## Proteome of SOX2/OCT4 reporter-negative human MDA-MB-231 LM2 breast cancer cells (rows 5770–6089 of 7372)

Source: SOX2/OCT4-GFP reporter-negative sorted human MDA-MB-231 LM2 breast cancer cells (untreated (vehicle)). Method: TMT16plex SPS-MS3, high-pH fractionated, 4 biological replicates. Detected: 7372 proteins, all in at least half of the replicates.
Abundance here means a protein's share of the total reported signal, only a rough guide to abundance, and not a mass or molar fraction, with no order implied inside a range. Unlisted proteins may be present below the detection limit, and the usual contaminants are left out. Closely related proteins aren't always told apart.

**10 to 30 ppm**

• A0A096LPI6 (Uncharacterized protein)
• ABCC10
• ABCD4
• ABHD11
• ABI2
• ABLIM3
• ACOT13
• ADAT1
• ALKBH3
• ALMS1
• ALS2
• AMD1
• AMMECR1
• ANKRD13C
• ANKRD32
• AP1S1
• ARGLU1
• ARL13B
• ARL5A
• ASH1L
• ATAT1
• ATG101
• ATG4A
• ATN1
• ATXN7L1
• BCOR-RARA
• BLOC1S3
• BRI3BP
• C16orf13
• C6orf47
• CABIN1
• CAMKK2
• CARD10
• CASP1
• CCDC106
• CCDC59
• CCDC85C
• CCNE2
• CCS
• CDC25B
• CDCA5
• CDH11
• CDKN2C
• CDKN3
• CEP135
• CHPF2
• CIAO2B
• CLOCK
• CNNM4
• COL2A1
• COL4A2
• COQ6
• COX20
• COX7A2L
• CPEB2
• CREB1
• CRISPLD2
• CTBP1
• CTDSP1
• CTF1
• CTSS
• DAXX
• DCAF4
• DDHD2
• DENND4B
• DES
• DHCR7
• DNA2
• DNM1
• DNMT3A
• DNPH1
• DPH1
• DPP8
• DSC2
• DUSP23
• DYM
• DYNC2I2
• E2F4
• E2F5
• EEF1AKMT4
• EFNB2
• EIF2AK3
• EMB
• ENC1
• FASTKD5
• FBXL12
• FBXO11
• FBXO3
• FDX1
• FDXR
• FGFR1
• FIGNL1
• FIS1
• FKRP
• FRMD5
• G6PC3
• GAB1
• GANAB
• GCSH
• GEMIN6
• GFER
• GGCX
• GIGYF1
• GNAT2
• GNG5
• GSTM4
• GYPC
• HASPIN
• HELQ
• HIRA
• HNRNPCL1
• HSCB
• HSDL1
• HSP90AB2P
• ICE1
• ID1
• IFFO2
• IFITM3
• IFT52
• IFT88
• IGFBP1
• INO80C
• IRAK2
• ISCU
• JADE1
• JMY
• KCTD18
• KDELR2
• KIF18B
• KIF2B
• KLHL15
• KXD1
• L3MBTL3
• LATS1
• LIF
• LIX1L
• LPIN2
• LRMDA
• LUC7L2
• MACIR
• MAN2A2
• MAN2C1
• MANEAL
• MAP3K2
• MBTPS1
• MEAF6
• MECR
• MED26
• METTL15
• MFAP3
• MGST3
• MIEN1
• MMADHC
• MRM1
• MRPL33
• MRPL53
• MRPS12
• MRPS28
• MSANTD2
• MSMO1
• MTBP
• MTMR10
• MYBL1
• MYH14
• NAA20
• NAA80
• NAPB
• NAPRT
• NARS2
• NCALD
• NDOR1
• NDUFAF3
• NDUFB1
• NDUFB3
• NEK6
• NFIX
• NFKBIL1
• NGRN
• NIPA2
• NOL12
• NRF1
• NT5DC2
• NUP35
• ORC6
• OSGEPL1
• OSTM1
• OTUD6B
• P3H4
• P4HTM
• PACC1
• PAGR1
• PANX1
• PBX2
• PCTP
• PDCD7
• PDLIM3
• PDP1
• PDZD8
• PEX13
• PEX19
• PHF20L1
• PIAS4
• PIGA
• PKD2
• PKN3
• PLXND1
• POC1A
• POLI
• POLK
• POLR2D
• PPP2R5B
• PRKAA2
• PRKACB
• PRKCE
• PROCR
• PRXL2C
• PSMG3
• PUS3
• PVRL2
• Q96LE1 (Cyclin-dependent kinase inhibitor isoform)
• RAB3D
• RAB8B
• RAD1
• RAPGEF2
• RARS2
• RBM4B
• RBMS1
• RCC1L
• RHOC
• RHOT1
• RILP
• RNF115
• RNF144B
• RNF25
• RPS19BP1
• RPSAP58
• RPUSD4
• RUNX1
• RXRA
• S100A8
• SBF2
• SCD
• SCD5
• SDC2
• SESTD1
• SHQ1
• SIK3
• SIRT5
• SLC12A6
• SLC16A2
• SLC25A32
• SLC29A1
• SLC30A7
• SLC35F2
• SLC41A3
• SLC43A3
• SMCR8
• SNRPF
• SNX29
• SNX30
• SPCS1
• SS18L1
• SSX2IP
• STARD4
• STIL
• STK17B
• STK32C
• STN1
• STX2
• STXBP5
• TAF5L
• TAF6
• TAPBP
• TCF12
• TCF3
• TECPR1
• TENT4A
• TFAP4
• TFDP2
• TIGD2
• TLE1
• TMEM11
• TMEM168
• TMEM199
• TMEM38B
• TMEM39A
• TMEM97
• TPP1
• TRAPPC1
• TRDMT1
• TRMT10A
• TSKU
• TSPAN4
• TSPAN9
• TSR2
• TSSC4
• TTN
• TUSC3
• TXNDC15
• TYW5
• UBE2C
• UBE2J2
• UBE2V2
• UBR3
• UBXN6
• UQCR10
• UQCRQ
• VEGFA
• WHAMM
• WIPI2
• WWC3
• XPR1
• YIPF5
• YIPF6
• ZBTB10
• ZBTB9
• ZDHHC2
• ZNF146
• ZNF316
• ZZZ3